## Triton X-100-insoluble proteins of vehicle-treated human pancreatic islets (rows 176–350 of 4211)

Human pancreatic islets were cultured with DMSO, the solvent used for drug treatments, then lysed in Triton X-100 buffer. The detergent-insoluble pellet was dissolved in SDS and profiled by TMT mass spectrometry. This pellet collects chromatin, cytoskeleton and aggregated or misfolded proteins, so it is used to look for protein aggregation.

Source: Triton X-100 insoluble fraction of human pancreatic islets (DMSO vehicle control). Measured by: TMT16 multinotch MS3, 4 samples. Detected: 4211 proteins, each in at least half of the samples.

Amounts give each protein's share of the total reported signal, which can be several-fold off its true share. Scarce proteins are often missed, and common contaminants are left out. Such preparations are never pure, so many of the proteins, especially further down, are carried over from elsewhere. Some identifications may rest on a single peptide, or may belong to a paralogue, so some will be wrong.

| rank | gene | description | amount (%) | known location |
| --- | --- | --- | --- | --- |
| 176 | MYH10 | Myosin-10 | 0.087 | cell projection and lamellipodium |
| 177 | GNAI2 | Guanine nucleotide-binding protein G(i) subunit alpha-2 | 0.087 | cytoplasm and cytoskeleton |
| 178 | MYO1C | Unconventional myosin-Ic | 0.086 | cytoplasm and nucleus |
| 179 | TTR | Transthyretin | 0.086 | secreted and cytoplasm |
| 180 | FAU | Ubiquitin-like FUBI-ribosomal protein eS30 fusion protein | 0.085 | cytoplasm and nucleus |
| 181 | TPSB2 | Tryptase beta-2 | 0.085 | secreted |
| 182 | RPS9 | Small ribosomal subunit protein uS4 | 0.085 | cytoplasm and nucleus |
| 183 | ATP6V1B2 | V-type proton ATPase subunit B, brain isoform | 0.084 | apical cell membrane and melanosome |
| 184 | HSPB1 | Heat shock protein beta-1 | 0.084 | cytoplasm and nucleus |
| 185 | LIMA1 | LIM domain and actin-binding protein 1 | 0.084 | cytoplasm and cell junction |
| 186 | TAF15 | TATA-binding protein-associated factor 2N | 0.084 | nucleus and cytoplasm |
| 187 | RPL18A | Large ribosomal subunit protein eL20 | 0.084 | cytoplasm |
| 188 | PCSK1 | Neuroendocrine convertase 1 | 0.083 | cytoplasmic vesicle and secretory vesicle |
| 189 | RPS23 | Small ribosomal subunit protein uS12 | 0.082 | cytoplasm and cytosol |
| 190 | HADHA | Trifunctional enzyme subunit alpha, mitochondrial | 0.081 | mitochondrion |
| 191 | RPL10A | Large ribosomal subunit protein uL1 | 0.081 | cytoplasm |
| 192 | RPS12 | Small ribosomal subunit protein eS12 | 0.081 | cytoplasm and nucleus |
| 193 | ADAR | Double-stranded RNA-specific adenosine deaminase | 0.081 | cytoplasm and nucleus |
| 194 | LOXL4 | Lysyl oxidase homolog 4 | 0.08 | secreted and extracellular space |
| 195 | RPL4 | Large ribosomal subunit protein uL4 | 0.08 | cytoplasm |
| 196 | ARPC4 | Actin-related protein 2/3 complex subunit 4 | 0.08 | cytoplasm and cytoskeleton |
| 197 | JUP | Junction plakoglobin | 0.08 | cell junction and adherens junction |
| 198 | YWHAH | 14-3-3 protein eta | 0.08 |  |
| 199 | GAR1 | H/ACA ribonucleoprotein complex subunit 1 | 0.08 | nucleus and nucleolus |
| 200 | RPLP2 | Large ribosomal subunit protein P2 | 0.079 |  |
| 201 | SFPQ | Splicing factor, proline- and glutamine-rich | 0.079 | nucleus and cytoplasm |
| 202 | AHSG | Alpha-2-HS-glycoprotein | 0.079 | secreted |
| 203 | SLC25A1 | Tricarboxylate transport protein, mitochondrial | 0.079 | mitochondrion |
| 204 | RPL31 | Large ribosomal subunit protein eL31 | 0.078 | cytoplasm |
| 205 | COL1A2 | Collagen alpha-2(I) chain | 0.078 | secreted and extracellular space |
| 206 | ARPC3 | Actin-related protein 2/3 complex subunit 3 | 0.078 | cytoplasm and cytoskeleton |
| 207 | RPL27A | Large ribosomal subunit protein uL15 | 0.077 | cytoplasm |
| 208 | DDX46 | Probable ATP-dependent RNA helicase DDX46 | 0.077 | nucleus and cajal body |
| 209 | VDAC1 | Non-selective voltage-gated ion channel VDAC1 | 0.077 | mitochondrion and cell membrane |
| 210 | DYNLL2 | Dynein light chain 2, cytoplasmic | 0.077 | cytoplasm and cytoskeleton |
| 211 | CPE | Carboxypeptidase E | 0.077 | cytoplasmic vesicle and secretory vesicle |
| 212 | PPIA | Peptidyl-prolyl cis-trans isomerase A | 0.077 | cytoplasm and secreted |
| 213 | RPS5 | Small ribosomal subunit protein uS7 | 0.077 | cytoplasm and nucleus |
| 214 | DDX3X | ATP-dependent RNA helicase DDX3X | 0.077 | cell membrane and nucleus |
| 215 | TPM4 | Tropomyosin alpha-4 chain | 0.076 | cytoplasm and cytoskeleton |
| 216 | CFC1 | Cryptic protein | 0.076 | cell membrane and secreted |
| 217 | PRPF8 | Pre-mRNA-processing-splicing factor 8 | 0.076 | nucleus |
| 218 | HADHB | Trifunctional enzyme subunit beta, mitochondrial | 0.075 | mitochondrion and endoplasmic reticulum |
| 219 | RPS6 | Small ribosomal subunit protein eS6 | 0.075 | cytoplasm and nucleus |
| 220 | XRCC6 | X-ray repair cross-complementing protein 6 | 0.074 | nucleus and chromosome |
| 221 | SRSF6 | Serine/arginine-rich splicing factor 6 | 0.073 | nucleus |
| 222 | SERPINA3 | Alpha-1-antichymotrypsin | 0.073 | secreted |
| 223 | SARNP | SAP domain-containing ribonucleoprotein | 0.073 | nucleus |
| 224 | RBP4 | Retinol-binding protein 4 | 0.073 | secreted |
| 225 | CAPZA2 | F-actin-capping protein subunit alpha-2 | 0.073 |  |
| 226 | SNRPE | Small nuclear ribonucleoprotein E | 0.073 | cytoplasm and cytosol |
| 227 | CBX5 | Chromobox protein homolog 5 | 0.072 | nucleus and chromosome |
| 228 | TUBB4B | Tubulin beta-4B chain | 0.072 | cytoplasm and cytoskeleton |
| 229 | RPS8 | Small ribosomal subunit protein eS8 | 0.071 | cytoplasm and membrane |
| 230 | ATP6V0D1 | V-type proton ATPase subunit d 1 | 0.071 | membrane and lysosome |
| 231 | DDX17 | Probable ATP-dependent RNA helicase DDX17 | 0.071 | nucleus and nucleolus |
| 232 | GNA11 | Guanine nucleotide-binding protein subunit alpha-11 | 0.071 | cell membrane and cytoplasm |
| 233 | PCBP1 | Poly(rC)-binding protein 1 | 0.07 | nucleus and cytoplasm |
| 234 | DKC1 | H/ACA ribonucleoprotein complex subunit DKC1 | 0.07 | nucleus and nucleolus |
| 235 | RRBP1 | Ribosome-binding protein 1 | 0.07 | endoplasmic reticulum |
| 236 | RPS3A | Small ribosomal subunit protein eS1 | 0.069 | cytoplasm and nucleus |
| 237 | LGALS1 | Galectin-1 | 0.069 | secreted and extracellular space |
| 238 | ATP6V0A1 | V-type proton ATPase 116 kDa subunit a 1 | 0.069 | cytoplasmic vesicle and clathrin-coated vesicle membrane |
| 239 | SF3B3 | Splicing factor 3B subunit 3 | 0.069 | nucleus |
| 240 | RPL27 | Large ribosomal subunit protein eL27 | 0.069 | cytoplasm and cytosol |
| 241 | RPS15A | Small ribosomal subunit protein uS8 | 0.069 | cytoplasm and nucleus |
| 242 | RBM14 | RNA-binding protein 14 | 0.068 | nucleus and nucleolus |
| 243 | SNRPB | Small nuclear ribonucleoprotein-associated proteins B and B' | 0.068 | cytoplasm and cytosol |
| 244 | FLNB | Filamin-B | 0.068 | cytoplasm and cell cortex |
| 245 | RPL18 | Large ribosomal subunit protein eL18 | 0.068 | cytoplasm and cytosol |
| 246 | MYO6 | Unconventional myosin-VI | 0.068 | Golgi and nucleus |
| 247 | EFTUD2 | 116 kDa U5 small nuclear ribonucleoprotein component | 0.068 | nucleus |
| 248 | RPL17 | Large ribosomal subunit protein uL22 | 0.067 | cytoplasm |
| 249 | DHX15 | ATP-dependent RNA helicase DHX15 | 0.067 | nucleus and nucleolus |
| 250 | VDAC3 | Non-selective voltage-gated ion channel VDAC3 | 0.066 | mitochondrion and membrane |
| 251 | KPNB1 | Importin subunit beta-1 | 0.066 | cytoplasm and nucleus |
| 252 | RANBP2 | E3 SUMO-protein ligase RanBP2 | 0.066 | nucleus and nuclear pore complex |
| 253 | NOP58 | Nucleolar protein 58 | 0.065 | nucleus and nucleolus |
| 254 | RPL12 | Large ribosomal subunit protein uL11 | 0.065 | cytoplasm |
| 255 | SF3A3 | Splicing factor 3A subunit 3 | 0.064 | nucleus |
| 256 | RPLP0 | Large ribosomal subunit protein uL10 | 0.064 | nucleus and cytoplasm |
| 257 | ATP6V1C1 | V-type proton ATPase subunit C 1 | 0.064 | cytoplasmic vesicle and secretory vesicle |
| 258 | FBLL1 | RNA 2'-O-methyltransferase FBLL1 | 0.063 | nucleus and nucleolus |
| 259 | CORO1C | Coronin-1C | 0.063 | cell membrane and cell projection |
| 260 | SNRPGP15 | Putative small nuclear ribonucleoprotein G-like protein 15 | 0.063 | nucleus |
| 261 | RPL7 | Large ribosomal subunit protein uL30 | 0.063 | cytoplasm |
| 262 | SNRNP200 | U5 small nuclear ribonucleoprotein 200 kDa helicase | 0.063 | nucleus |
| 263 | ATP5F1B | ATP synthase F(1) complex subunit beta, mitochondrial | 0.062 | mitochondrion |
| 264 | RPL13A | Large ribosomal subunit protein uL13 | 0.062 | cytoplasm |
| 265 | NHP2 | H/ACA ribonucleoprotein complex subunit 2 | 0.061 | nucleus and nucleolus |
| 266 | PPP1CB | Serine/threonine-protein phosphatase PP1-beta catalytic subunit | 0.061 | cytoplasm and nucleus |
| 267 | HSPD1 | 60 kDa heat shock protein, mitochondrial | 0.061 | mitochondrion |
| 268 | POTEJ | POTE ankyrin domain family member J | 0.06 |  |
| 269 | RPL10 | Large ribosomal subunit protein uL16 | 0.06 | cytoplasm |
| 270 | SNRPB2 | U2 small nuclear ribonucleoprotein B'' | 0.059 | nucleus |
| 271 | EFHD2 | EF-hand domain-containing protein D2 | 0.059 | membrane raft |
| 272 | RPL28 | Large ribosomal subunit protein eL28 | 0.058 | cytoplasm |
| 273 | PARP1 | Poly [ADP-ribose] polymerase 1 | 0.058 | chromosome and nucleus |
| 274 | SNRPA1 | U2 small nuclear ribonucleoprotein A' | 0.058 | nucleus |
| 275 | SRSF9 | Serine/arginine-rich splicing factor 9 | 0.058 | nucleus |
| 276 | RPL8 | Large ribosomal subunit protein uL2 | 0.058 | cytoplasm |
| 277 | SF3A1 | Splicing factor 3A subunit 1 | 0.058 | nucleus |
| 278 | SLC25A3 | Solute carrier family 25 member 3 | 0.057 | mitochondrion |
| 279 | LSM3 | U6 snRNA-associated Sm-like protein LSm3 | 0.057 | nucleus |
| 280 | SF3B1 | Splicing factor 3B subunit 1 | 0.057 | nucleus |
| 281 | RPL14 | Large ribosomal subunit protein eL14 | 0.056 | cytoplasm |
| 282 | SYNE2 | Nesprin-2 | 0.056 | nucleus and sarcoplasmic reticulum membrane |
| 283 | RAN | GTP-binding nuclear protein Ran | 0.056 | nucleus and cytoplasm |
| 284 | U2AF2 | Splicing factor U2AF 65 kDa subunit | 0.056 | nucleus |
| 285 | PRP4K | Serine/threonine-protein kinase PRP4 homolog | 0.056 | nucleus and chromosome |
| 286 | ATP6V1E1 | V-type proton ATPase subunit E 1 | 0.056 | apical cell membrane and cytoplasmic vesicle |
| 287 | THY1 | Thy-1 membrane glycoprotein | 0.056 | cell membrane |
| 288 | TIMP1 | Metalloproteinase inhibitor 1 | 0.055 | secreted |
| 289 | GNAS | Neuroendocrine secretory protein 55 | 0.055 | cytoplasmic vesicle and secretory vesicle |
| 290 | TPM1 | Tropomyosin alpha-1 chain | 0.055 | cytoplasm and cytoskeleton |
| 291 | SRP9 | Signal recognition particle 9 kDa protein | 0.054 | cytoplasm |
| 292 | STOM | Stomatin | 0.054 | cell membrane and cytoplasm |
| 293 | RBM8A | RNA-binding protein 8A | 0.054 | nucleus and cytoplasm |
| 294 | ATP5F1A | ATP synthase F(1) complex subunit alpha, mitochondrial | 0.053 | mitochondrion and cell membrane |
| 295 | SVIL | Supervillin | 0.053 | cell membrane and cytoplasm |
| 296 | DNAJB1 | DnaJ homolog subfamily B member 1 | 0.053 | cytoplasm and nucleus |
| 297 | AP1B1 | AP-1 complex subunit beta-1 | 0.053 | Golgi and cytoplasmic vesicle |
| 298 | GNB2 | Guanine nucleotide-binding protein G(I)/G(S)/G(T) subunit beta-2 | 0.052 | cytoplasm and perinuclear region |
| 299 | CAPZB | F-actin-capping protein subunit beta | 0.052 | cytoplasm and cytoskeleton |
| 300 | SIPA1L1 | Signal-induced proliferation-associated 1-like protein 1 | 0.052 | cytoplasm and cytoskeleton |
| 301 | RPL13 | Large ribosomal subunit protein eL13 | 0.051 | cytoplasm |
| 302 | RPL21 | Large ribosomal subunit protein eL21 | 0.051 | cytoplasm and cytosol |
| 303 | TUBB | Tubulin beta chain | 0.051 | cytoplasm and cytoskeleton |
| 304 | PABPN1 | Polyadenylate-binding protein 2 | 0.051 | nucleus and cytoplasm |
| 305 | RPL22 | Large ribosomal subunit protein eL22 | 0.051 | cytoplasm |
| 306 | RSL1D1 | Ribosomal L1 domain-containing protein 1 | 0.051 | nucleus and nucleolus |
| 307 | CLTA | Clathrin light chain A | 0.051 | cytoplasmic vesicle membrane and membrane |
| 308 | CST3 | Cystatin-C | 0.051 | secreted |
| 309 | RPL24 | Large ribosomal subunit protein eL24 | 0.05 | cytoplasm |
| 310 | FN1 | Fibronectin | 0.05 | secreted and extracellular space |
| 311 | HSPG2 | Basement membrane-specific heparan sulfate proteoglycan core protein | 0.05 | secreted and extracellular space |
| 312 | DDX21 | Nucleolar RNA helicase 2 | 0.049 | nucleus and nucleolus |
| 313 | HSP90B1 | Endoplasmin | 0.049 | endoplasmic reticulum and sarcoplasmic reticulum lumen |
| 314 | RPL26 | Large ribosomal subunit protein uL24 | 0.048 | cytoplasm |
| 315 | PRDX1 | Peroxiredoxin-1 | 0.048 | cytoplasm and melanosome |
| 316 | RPL9 | Large ribosomal subunit protein uL6 | 0.048 | cytoplasm |
| 317 | CHTOP | Chromatin target of PRMT1 protein | 0.048 | nucleus and nucleolus |
| 318 | PCBP2 | Poly(rC)-binding protein 2 | 0.048 | nucleus and cytoplasm |
| 319 | TMOD1 | Tropomodulin-1 | 0.048 | cytoplasm and cytoskeleton |
| 320 | SLTM | SAFB-like transcription modulator | 0.047 | nucleus |
| 321 | RPL6 | Large ribosomal subunit protein eL6 | 0.047 | cytoplasm and cytosol |
| 322 | ACTR3 | Actin-related protein 3 | 0.047 | cytoplasm and cytoskeleton |
| 323 | RPS17 | Small ribosomal subunit protein eS17 | 0.047 | cytoplasm and nucleus |
| 324 | NOVA2 | RNA-binding protein Nova-2 | 0.047 | nucleus |
| 325 | RPL35A | Large ribosomal subunit protein eL33 | 0.047 | cytoplasm |
| 326 | SF3B6 | Splicing factor 3B subunit 6 | 0.047 | nucleus |
| 327 | RPS10 | Small ribosomal subunit protein eS10 | 0.046 | cytoplasm and nucleus |
| 328 | FUBP3 | Far upstream element-binding protein 3 | 0.046 | nucleus |
| 329 | RPL35 | Large ribosomal subunit protein uL29 | 0.046 | cytoplasm |
| 330 | PCBP3 | Poly(rC)-binding protein 3 | 0.045 | cytoplasm |
| 331 | CTNNA1 | Catenin alpha-1 | 0.045 | cytoplasm and cytoskeleton |
| 332 | FBN1 | Fibrillin-1 | 0.045 | secreted and extracellular space |
| 333 | TOP2B | DNA topoisomerase 2-beta | 0.045 | nucleus and nucleolus |
| 334 | PRSS23 | Serine protease 23 | 0.045 | secreted |
| 335 | TP53BP1 | TP53-binding protein 1 | 0.045 | nucleus and chromosome |
| 336 | CCAR1 | Cell division cycle and apoptosis regulator protein 1 | 0.044 | cytoplasm and perinuclear region |
| 337 | NUP93 | Nuclear pore complex protein Nup93 | 0.044 | nucleus and nuclear pore complex |
| 338 | ABCD3 | ATP-binding cassette sub-family D member 3 | 0.043 | peroxisome |
| 339 | ISG20L2 | Interferon-stimulated 20 kDa exonuclease-like 2 | 0.043 | nucleus and nucleolus |
| 340 | GOLGB1 | Golgin subfamily B member 1 | 0.043 | Golgi |
| 341 | LMO7 | LIM domain only protein 7 | 0.043 |  |
| 342 | RPS20 | Small ribosomal subunit protein uS10 | 0.043 | cytoplasm |
| 343 | SMC1A | Structural maintenance of chromosomes protein 1A | 0.043 | nucleus and chromosome |
| 344 | SRSF10 | Serine/arginine-rich splicing factor 10 | 0.043 | nucleus and cytoplasm |
| 345 | PURA | Transcriptional activator protein Pur-alpha | 0.042 | nucleus |
| 346 | SNRPD1 | Small nuclear ribonucleoprotein Sm D1 | 0.042 | cytoplasm and cytosol |
| 347 | KANK2 | KN motif and ankyrin repeat domain-containing protein 2 | 0.042 | cytoplasm and mitochondrion |
| 348 | PNN | Pinin | 0.042 | nucleus and cell junction |
| 349 | FTH1 | Ferritin heavy chain | 0.042 | cytoplasm and lysosome |
| 350 | ARPC2 | Actin-related protein 2/3 complex subunit 2 | 0.042 | cytoplasm and cytoskeleton |